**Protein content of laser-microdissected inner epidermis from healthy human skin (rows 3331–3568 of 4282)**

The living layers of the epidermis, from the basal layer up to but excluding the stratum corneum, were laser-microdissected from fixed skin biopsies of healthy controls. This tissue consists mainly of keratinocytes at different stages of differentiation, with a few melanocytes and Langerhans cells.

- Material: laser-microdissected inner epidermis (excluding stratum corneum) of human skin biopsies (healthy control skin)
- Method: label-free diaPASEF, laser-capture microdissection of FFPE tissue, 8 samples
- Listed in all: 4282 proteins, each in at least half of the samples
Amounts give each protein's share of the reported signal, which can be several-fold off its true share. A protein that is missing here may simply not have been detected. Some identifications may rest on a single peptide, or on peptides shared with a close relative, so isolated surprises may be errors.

- CROT (Peroxisomal carnitine O-octanoyltransferase); 26 ppm, detected in 6 of 8
- RFC3 (Replication factor C subunit 3); 26 ppm, detected in 5 of 8
- NDRG3 (Protein NDRG3); 26 ppm, detected in 6 of 8
- GTF2B (Transcription initiation factor IIB); 26 ppm, detected in 5 of 8
- EPHB3 (Ephrin type-B receptor 3); 26 ppm
- LSM4 (U6 snRNA-associated Sm-like protein LSm4); 26 ppm, detected in 5 of 8
- TSR1 (Pre-rRNA-processing protein TSR1 homolog); 25 ppm, detected in 5 of 8
- DNAJC17 (DnaJ homolog subfamily C member 17); 25 ppm, detected in 5 of 8
- USP24 (Ubiquitin carboxyl-terminal hydrolase 24); 25 ppm, detected in 7 of 8
- PPP6R2 (Serine/threonine-protein phosphatase 6 regulatory subunit 2); 25 ppm, detected in 5 of 8
- MAST4 (Microtubule-associated serine/threonine-protein kinase 4); 25 ppm, detected in 7 of 8
- MRPS30 (Large ribosomal subunit protein mL65); 25 ppm, detected in 7 of 8
- KIF16B (Kinesin-like protein KIF16B); 25 ppm, detected in 5 of 8
- CCZ1B (Vacuolar fusion protein CCZ1 homolog B); 25 ppm, detected in 6 of 8
- ANKS1A (Ankyrin repeat and SAM domain-containing protein 1A); 25 ppm
- FAM91A1 (Protein FAM91A1); 25 ppm, detected in 7 of 8
- RTCA (RNA 3'-terminal phosphate cyclase); 25 ppm, detected in 7 of 8
- TOMM34 (Mitochondrial import receptor subunit TOM34); 25 ppm, detected in 6 of 8
- CSNK1D (Casein kinase I isoform delta); 25 ppm, detected in 4 of 8
- DMAC2L (ATP synthase subunit s, mitochondrial); 25 ppm
- TRAPPC6B (Trafficking protein particle complex subunit 6B); 25 ppm, detected in 7 of 8
- NUP50 (Nuclear pore complex protein Nup50); 25 ppm, detected in 7 of 8
- PHYHD1 (Phytanoyl-CoA dioxygenase domain-containing protein 1); 25 ppm, detected in 6 of 8
- MAOB (Amine oxidase [flavin-containing] B); 25 ppm, detected in 5 of 8
- LYRM7 (Complex III assembly factor LYRM7); 25 ppm
- MVB12A (Multivesicular body subunit 12A); 25 ppm
- AGRN (Agrin); 25 ppm, detected in 5 of 8
- TRIM23 (E3 ubiquitin-protein ligase TRIM23); 25 ppm, detected in 5 of 8
- CD82 (CD82 antigen); 25 ppm, detected in 6 of 8
- VPS50 (Syndetin); 25 ppm
- ARHGEF6 (Rho guanine nucleotide exchange factor 6); 25 ppm, detected in 6 of 8
- YARS2 (Tyrosine--tRNA ligase, mitochondrial); 25 ppm, detected in 6 of 8
- POP1 (Ribonucleases P/MRP protein subunit POP1); 25 ppm
- SAP30BP (SAP30-binding protein); 25 ppm, detected in 6 of 8
- DHX8 (ATP-dependent RNA helicase DHX8); 25 ppm, detected in 7 of 8
- CHMP5 (Charged multivesicular body protein 5); 25 ppm, detected in 6 of 8
- PDPK1 (3-phosphoinositide-dependent protein kinase 1); 25 ppm
- TUT7 (Terminal uridylyltransferase 7); 25 ppm, detected in 5 of 8
- GRHL1 (Grainyhead-like protein 1 homolog); 25 ppm, detected in 7 of 8
- DFFA (DNA fragmentation factor subunit alpha); 25 ppm, detected in 6 of 8
- HOOK1 (Protein Hook homolog 1); 25 ppm
- VIRMA (Protein virilizer homolog); 25 ppm
- NUP210 (Nuclear pore membrane glycoprotein 210); 25 ppm
- LAS1L (Ribosomal biogenesis protein LAS1L); 25 ppm, detected in 6 of 8
- POLDIP2 (Polymerase delta-interacting protein 2); 25 ppm, detected in 5 of 8
- MESD (LRP chaperone MESD); 25 ppm, detected in 6 of 8
- NIFK (MKI67 FHA domain-interacting nucleolar phosphoprotein); 25 ppm, detected in 7 of 8
- BIRC6 (Dual E2 ubiquitin-conjugating enzyme/E3 ubiquitin-protein ligase BIRC6); 25 ppm, detected in 7 of 8
- TMEM201 (Transmembrane protein 201); 25 ppm, detected in 6 of 8
- RNF40 (E3 ubiquitin-protein ligase BRE1B); 25 ppm
- IRF2BPL (Probable E3 ubiquitin-protein ligase IRF2BPL); 25 ppm, detected in 6 of 8
- FLAD1 (FAD synthase); 25 ppm
- PERP (p53 apoptosis effector related to PMP-22); 25 ppm, detected in 4 of 8
- UTP6 (U3 small nucleolar RNA-associated protein 6 homolog); 25 ppm
- EPHA4 (Ephrin type-A receptor 4); 25 ppm, detected in 6 of 8
- TRIP12 (E3 ubiquitin-protein ligase TRIP12); 25 ppm
- TPSB2 (Tryptase beta-2); 25 ppm, detected in 4 of 8
- TRAFD1 (TRAF-type zinc finger domain-containing protein 1); 25 ppm, detected in 6 of 8
- HMGN5 (High mobility group nucleosome-binding domain-containing protein 5); 24 ppm, detected in 5 of 8
- ARMC1 (Armadillo repeat-containing protein 1); 24 ppm, detected in 6 of 8
- TRNT1 (CCA tRNA nucleotidyltransferase 1, mitochondrial); 24 ppm, detected in 7 of 8
- GSK3A (Glycogen synthase kinase-3 alpha); 24 ppm, detected in 6 of 8
- SMS (Spermine synthase); 24 ppm
- MACROD1 (ADP-ribose glycohydrolase MACROD1); 24 ppm, detected in 4 of 8
- UBA7 (Ubiquitin-like modifier-activating enzyme 7); 24 ppm, detected in 5 of 8
- SCAF11 (Protein SCAF11); 24 ppm, detected in 6 of 8
- THG1L (Probable tRNA(His) guanylyltransferase); 24 ppm, detected in 7 of 8
- FAM3C (Protein FAM3C); 24 ppm, detected in 6 of 8
- ANO10 (Anoctamin-10); 24 ppm, detected in 6 of 8
- MAN2B1 (Lysosomal alpha-mannosidase); 24 ppm, detected in 6 of 8
- VWA8 (von Willebrand factor A domain-containing protein 8); 24 ppm
- KLK10 (Kallikrein-10); 24 ppm, detected in 5 of 8
- COG4 (Conserved oligomeric Golgi complex subunit 4); 24 ppm, detected in 7 of 8
- RBM33 (RNA-binding protein 33); 24 ppm, detected in 7 of 8
- IDI1 (Isopentenyl-diphosphate Delta-isomerase 1); 24 ppm, detected in 6 of 8
- ADAM15 (Disintegrin and metalloproteinase domain-containing protein 15); 24 ppm, detected in 6 of 8
- PPFIA1 (Liprin-alpha-1); 24 ppm, detected in 6 of 8
- SIN3A (Paired amphipathic helix protein Sin3a); 24 ppm, detected in 6 of 8
- NOC3L (Nucleolar complex protein 3 homolog); 24 ppm, detected in 7 of 8
- FNTB (Protein farnesyltransferase subunit beta); 24 ppm, detected in 7 of 8
- TXNL4A (Thioredoxin-like protein 4A); 24 ppm, detected in 6 of 8
- NR2C2AP (Nuclear receptor 2C2-associated protein); 24 ppm, detected in 7 of 8
- PHF6 (PHD finger protein 6); 24 ppm, detected in 4 of 8
- DNAJC2 (DnaJ homolog subfamily C member 2); 24 ppm, detected in 6 of 8
- MALT1 (Mucosa-associated lymphoid tissue lymphoma translocation protein 1); 24 ppm
- NUBP1 (Cytosolic Fe-S cluster assembly factor NUBP1); 24 ppm, detected in 6 of 8
- MRPL28 (Large ribosomal subunit protein bL28m); 24 ppm
- DHX16 (Pre-mRNA-splicing factor ATP-dependent RNA helicase DHX16); 24 ppm, detected in 6 of 8
- BLOC1S5 (Biogenesis of lysosome-related organelles complex 1 subunit 5); 24 ppm, detected in 5 of 8
- CDC23 (Cell division cycle protein 23 homolog); 24 ppm, detected in 7 of 8
- CDK7 (Cyclin-dependent kinase 7); 24 ppm, detected in 6 of 8
- ATP2C1 (Calcium-transporting ATPase type 2C member 1); 24 ppm, detected in 7 of 8
- RAB7B (Ras-related protein Rab-7b); 24 ppm, detected in 6 of 8
- VPS13A (Intermembrane lipid transfer protein VPS13A); 24 ppm, detected in 7 of 8
- ZW10 (Centromere/kinetochore protein zw10 homolog); 24 ppm
- MBD2 (Methyl-CpG-binding domain protein 2); 24 ppm, detected in 7 of 8
- WFS1 (Wolframin); 24 ppm, detected in 6 of 8
- SNX4 (Sorting nexin-4); 24 ppm, detected in 7 of 8
- TP53BP1 (TP53-binding protein 1); 24 ppm, detected in 6 of 8
- IRF2BP2 (Interferon regulatory factor 2-binding protein 2); 24 ppm, detected in 6 of 8
- NUBP2 (Cytosolic Fe-S cluster assembly factor NUBP2); 24 ppm
- TRAPPC8 (Trafficking protein particle complex subunit 8); 24 ppm, detected in 6 of 8
- TRIM21 (E3 ubiquitin-protein ligase TRIM21); 24 ppm, detected in 6 of 8
- SELENOO (Protein adenylyltransferase SelO, mitochondrial); 24 ppm, detected in 7 of 8
- NOL6 (Nucleolar protein 6); 24 ppm, detected in 7 of 8
- VCPIP1 (Deubiquitinating protein VCPIP1); 24 ppm, detected in 7 of 8
- UBE2O ((E3-independent) E2 ubiquitin-conjugating enzyme); 24 ppm, detected in 6 of 8
- MTIF2 (Translation initiation factor IF-2, mitochondrial); 24 ppm, detected in 6 of 8
- MMTAG2 (Multiple myeloma tumor-associated protein 2); 24 ppm, detected in 7 of 8
- LSG1 (Large subunit GTPase 1 homolog); 24 ppm, detected in 5 of 8
- CNOT7 (CCR4-NOT transcription complex subunit 7); 24 ppm, detected in 6 of 8
- ACBD5 (Acyl-CoA-binding domain-containing protein 5); 23 ppm, detected in 7 of 8
- FGFR3 (Fibroblast growth factor receptor 3); 23 ppm, detected in 5 of 8
- AKAP6 (A-kinase anchor protein 6); 23 ppm, detected in 4 of 8
- TRAPPC11 (Trafficking protein particle complex subunit 11); 23 ppm, detected in 6 of 8
- KANK1 (KN motif and ankyrin repeat domain-containing protein 1); 23 ppm, detected in 5 of 8
- F13A1 (Coagulation factor XIII A chain); 23 ppm, detected in 4 of 8
- EARS2 (Nondiscriminating glutamyl-tRNA synthetase EARS2, mitochondrial); 23 ppm, detected in 6 of 8
- HINT3 (Adenosine 5'-monophosphoramidase HINT3); 23 ppm, detected in 4 of 8
- IGHM (Immunoglobulin heavy constant mu); 23 ppm, detected in 7 of 8
- QRICH1 (Transcriptional regulator QRICH1); 23 ppm
- LDAH (Lipid droplet-associated hydrolase); 23 ppm, detected in 6 of 8
- TMED1 (Transmembrane emp24 domain-containing protein 1); 23 ppm, detected in 7 of 8
- SP3 (Transcription factor Sp3); 23 ppm, detected in 7 of 8
- SERPINF1 (Pigment epithelium-derived factor); 23 ppm, detected in 6 of 8
- BLOC1S2 (Biogenesis of lysosome-related organelles complex 1 subunit 2); 23 ppm, detected in 5 of 8
- SLC27A1 (Long-chain fatty acid transport protein 1); 23 ppm, detected in 6 of 8
- CTSA (Lysosomal protective protein); 23 ppm, detected in 6 of 8
- NOL9 (Polynucleotide 5'-hydroxyl-kinase NOL9); 23 ppm, detected in 7 of 8
- ANKRD28 (Serine/threonine-protein phosphatase 6 regulatory ankyrin repeat subunit A); 23 ppm, detected in 7 of 8
- C10orf90 ((E2-independent) E3 ubiquitin-conjugating enzyme FATS); 23 ppm, detected in 4 of 8
- PIK3R4 (Phosphoinositide 3-kinase regulatory subunit 4); 23 ppm, detected in 7 of 8
- CAMSAP1 (Calmodulin-regulated spectrin-associated protein 1); 23 ppm, detected in 6 of 8
- NADSYN1 (Glutamine-dependent NAD(+) synthetase); 23 ppm, detected in 5 of 8
- ASH2L (Set1/Ash2 histone methyltransferase complex subunit ASH2); 23 ppm, detected in 6 of 8
- MFAP4 (Microfibril-associated glycoprotein 4); 23 ppm, detected in 4 of 8
- OSBPL2 (Oxysterol-binding protein-related protein 2); 23 ppm, detected in 7 of 8
- DYNLT1 (Dynein light chain Tctex-type 1); 23 ppm, detected in 6 of 8
- TREX1 (Three-prime repair exonuclease 1); 23 ppm, detected in 5 of 8
- HMG20A (High mobility group protein 20A); 23 ppm, detected in 6 of 8
- SMCHD1 (Structural maintenance of chromosomes flexible hinge domain-containing protein 1); 23 ppm, detected in 5 of 8
- ARAP1 (Arf-GAP with Rho-GAP domain, ANK repeat and PH domain-containing protein 1); 23 ppm, detected in 7 of 8
- RAB9A (Ras-related protein Rab-9A); 23 ppm, detected in 5 of 8
- NGDN (Neuroguidin); 23 ppm, detected in 7 of 8
- OXA1L (Mitochondrial inner membrane protein OXA1L); 23 ppm, detected in 5 of 8
- RAP2B (Ras-related protein Rap-2b); 23 ppm, detected in 7 of 8
- NCOR2 (Nuclear receptor corepressor 2); 23 ppm, detected in 6 of 8
- COMP (Cartilage oligomeric matrix protein); 23 ppm, detected in 5 of 8
- STARD5 (StAR-related lipid transfer protein 5); 23 ppm, detected in 5 of 8
- RPF1 (Ribosome production factor 1); 23 ppm, detected in 6 of 8
- CHD1L (Chromodomain-helicase-DNA-binding protein 1-like); 23 ppm, detected in 6 of 8
- PPM1B (Protein phosphatase 1B); 23 ppm, detected in 5 of 8
- IAH1 (Isoamyl acetate-hydrolyzing esterase 1 homolog); 23 ppm, detected in 5 of 8
- SREK1 (Splicing regulatory glutamine/lysine-rich protein 1); 23 ppm, detected in 6 of 8
- NFKB2 (Nuclear factor NF-kappa-B p100 subunit); 23 ppm, detected in 5 of 8
- FCSK (L-fucose kinase); 23 ppm, detected in 6 of 8
- NBEAL2 (Neurobeachin-like protein 2); 23 ppm
- SPRYD3 (SPRY domain-containing protein 3); 23 ppm, detected in 7 of 8
- RRP8 (Ribosomal RNA-processing protein 8); 23 ppm, detected in 6 of 8
- SMG1 (Serine/threonine-protein kinase SMG1); 23 ppm
- SAFB2 (Scaffold attachment factor B2); 23 ppm, detected in 5 of 8
- ANXA8 (Annexin A8); 23 ppm, detected in 4 of 8
- CEBPB (CCAAT/enhancer-binding protein beta); 23 ppm, detected in 6 of 8
- FLOT1 (Flotillin-1); 22 ppm, detected in 5 of 8
- TBC1D10A (TBC1 domain family member 10A); 22 ppm, detected in 7 of 8
- CORO1A (Coronin-1A); 22 ppm, detected in 6 of 8
- PSME4 (Proteasome activator complex subunit 4); 22 ppm, detected in 7 of 8
- RALBP1 (RalA-binding protein 1); 22 ppm, detected in 7 of 8
- SIPA1L3 (Signal-induced proliferation-associated 1-like protein 3); 22 ppm, detected in 5 of 8
- GCC1 (GRIP and coiled-coil domain-containing protein 1); 22 ppm, detected in 5 of 8
- PHKA2 (Phosphorylase b kinase regulatory subunit alpha, liver isoform); 22 ppm, detected in 7 of 8
- PLS1 (Plastin-1); 22 ppm, detected in 5 of 8
- FRYL (Protein furry homolog-like); 22 ppm, detected in 6 of 8
- GABARAPL2 (Gamma-aminobutyric acid receptor-associated protein-like 2); 22 ppm, detected in 5 of 8
- SUMF2 (Inactive C-alpha-formylglycine-generating enzyme 2); 22 ppm, detected in 7 of 8
- MRPL50 (Large ribosomal subunit protein mL50); 22 ppm, detected in 4 of 8
- PTRH2 (Peptidyl-tRNA hydrolase 2, mitochondrial); 22 ppm, detected in 7 of 8
- POLB (DNA polymerase beta); 22 ppm, detected in 6 of 8
- KIF2A (Kinesin-like protein KIF2A); 22 ppm, detected in 7 of 8
- TRMT5 (tRNA (guanine(37)-N(1))-methyltransferase); 22 ppm, detected in 4 of 8
- LARS2 (Leucine--tRNA ligase, mitochondrial); 22 ppm, detected in 5 of 8
- ENDOG (Endonuclease G, mitochondrial); 22 ppm, detected in 4 of 8
- CNOT9 (CCR4-NOT transcription complex subunit 9); 22 ppm, detected in 6 of 8
- PRP4K (Serine/threonine-protein kinase PRP4 homolog); 22 ppm, detected in 5 of 8
- CRBN (Protein cereblon); 22 ppm, detected in 6 of 8
- POU2F1 (POU domain, class 2, transcription factor 1); 22 ppm, detected in 7 of 8
- CLYBL (Citramalyl-CoA lyase, mitochondrial); 22 ppm, detected in 6 of 8
- PHRF1 (PHD and RING finger domain-containing protein 1); 22 ppm, detected in 5 of 8
- MFF (Mitochondrial fission factor); 22 ppm, detected in 6 of 8
- PNPLA6 (Patatin-like phospholipase domain-containing protein 6); 22 ppm, detected in 6 of 8
- UBE2L6 (Ubiquitin/ISG15-conjugating enzyme E2 L6); 22 ppm, detected in 4 of 8
- MYCBP (c-Myc-binding protein); 22 ppm, detected in 5 of 8
- INTS1 (Integrator complex subunit 1); 22 ppm, detected in 6 of 8
- ABCA12 (Glucosylceramide transporter ABCA12); 22 ppm, detected in 5 of 8
- KLK5 (Kallikrein-5); 22 ppm, detected in 7 of 8
- PARVA (Alpha-parvin); 22 ppm, detected in 6 of 8
- ALCAM (CD166 antigen); 22 ppm, detected in 7 of 8
- PPM1F (Protein phosphatase 1F); 22 ppm, detected in 5 of 8
- HSF1 (Heat shock factor protein 1); 22 ppm, detected in 7 of 8
- CHP1 (Calcineurin B homologous protein 1); 22 ppm, detected in 6 of 8
- HAAO (3-hydroxyanthranilate 3,4-dioxygenase); 22 ppm, detected in 7 of 8
- MRPS35 (Small ribosomal subunit protein mS35); 22 ppm
- PAAF1 (Proteasomal ATPase-associated factor 1); 22 ppm, detected in 6 of 8
- TIMM9 (Mitochondrial import inner membrane translocase subunit Tim9); 22 ppm, detected in 5 of 8
- ERGIC1 (Endoplasmic reticulum-Golgi intermediate compartment protein 1); 22 ppm, detected in 6 of 8
- NUCB2 (Nucleobindin-2); 22 ppm, detected in 4 of 8
- ARFGEF2 (Brefeldin A-inhibited guanine nucleotide-exchange protein 2); 21 ppm, detected in 7 of 8
- STRN4 (Striatin-4); 21 ppm, detected in 6 of 8
- P4HA1 (Prolyl 4-hydroxylase subunit alpha-1); 21 ppm, detected in 5 of 8
- INTS5 (Integrator complex subunit 5); 21 ppm, detected in 7 of 8
- RNASE7 (Ribonuclease 7); 21 ppm, detected in 4 of 8
- HACD3 (Very-long-chain (3R)-3-hydroxyacyl-CoA dehydratase 3); 21 ppm, detected in 5 of 8
- HEATR5B (HEAT repeat-containing protein 5B); 21 ppm, detected in 7 of 8
- TBL2 (Transducin beta-like protein 2); 21 ppm
- TMEM65 (Transmembrane protein 65); 21 ppm, detected in 5 of 8
- TBC1D10B (TBC1 domain family member 10B); 21 ppm
- CLIC2 (Chloride intracellular channel protein 2); 21 ppm, detected in 4 of 8
- ZZEF1 (Zinc finger ZZ-type and EF-hand domain-containing protein 1); 21 ppm, detected in 6 of 8
- PROS1 (Vitamin K-dependent protein S); 21 ppm, detected in 5 of 8
- CHMP4A (Charged multivesicular body protein 4a); 21 ppm, detected in 6 of 8
- HOMER3 (Homer protein homolog 3); 21 ppm, detected in 6 of 8
- CUX1 (Protein CASP); 21 ppm, detected in 7 of 8
- RBM26 (RNA-binding protein 26); 21 ppm, detected in 7 of 8
- MRPL53 (Large ribosomal subunit protein mL53); 21 ppm, detected in 5 of 8
- GRSF1 (G-rich sequence factor 1); 21 ppm, detected in 7 of 8
- SIRT5 (NAD-dependent protein deacylase sirtuin-5, mitochondrial); 21 ppm, detected in 6 of 8
- URI1 (Unconventional prefoldin RPB5 interactor 1); 21 ppm, detected in 6 of 8
- PUM3 (Pumilio homolog 3); 21 ppm, detected in 5 of 8
- HMBS (Porphobilinogen deaminase); 21 ppm, detected in 7 of 8
- CPSF3 (Cleavage and polyadenylation specificity factor subunit 3); 21 ppm, detected in 6 of 8
- EMC4 (ER membrane protein complex subunit 4); 21 ppm, detected in 4 of 8
- ERBB2 (Receptor tyrosine-protein kinase erbB-2); 21 ppm, detected in 5 of 8
- APIP (Methylthioribulose-1-phosphate dehydratase); 21 ppm, detected in 6 of 8
- CCDC137 (Coiled-coil domain-containing protein 137); 21 ppm, detected in 5 of 8
- CHP2 (Calcineurin B homologous protein 2); 21 ppm, detected in 6 of 8
- STRN3 (Striatin-3); 21 ppm, detected in 5 of 8
- CP (Ceruloplasmin); 21 ppm, detected in 5 of 8
- TMLHE (Trimethyllysine dioxygenase, mitochondrial); 21 ppm, detected in 6 of 8